Tssk1b, non-specific serine/threonine protein kinase, Rattus norvegicus

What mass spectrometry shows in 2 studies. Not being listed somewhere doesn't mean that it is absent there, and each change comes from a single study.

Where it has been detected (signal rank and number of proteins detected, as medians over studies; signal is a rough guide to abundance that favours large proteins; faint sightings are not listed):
testis	rank 2600 of 5600 (1 study)
spermatids	rank 2400 of 4200 (1 study)
spermatocytes	rank 2800 of 4300 (1 study)

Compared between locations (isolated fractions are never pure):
testis vs kidney — Rattus norvegicus — quantified only in testis (n=4)